Title: CS (Citrate synthase, mitochondrial) in Macaca fascicularis

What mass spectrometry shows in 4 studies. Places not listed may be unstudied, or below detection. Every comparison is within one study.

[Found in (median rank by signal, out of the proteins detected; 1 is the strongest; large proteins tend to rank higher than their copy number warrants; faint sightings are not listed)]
sperm  #110 of 1500 (1 study)
cerebral cortex  #220 of 5300 (1 study)
spinal cord  #440 of 5200 (1 study)
liver  #600 of 4300 (1 study)

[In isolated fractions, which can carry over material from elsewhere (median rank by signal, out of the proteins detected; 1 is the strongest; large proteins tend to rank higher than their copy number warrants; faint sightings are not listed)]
cerebral cortex, synaptosomes  #55 of 7900 (1 study)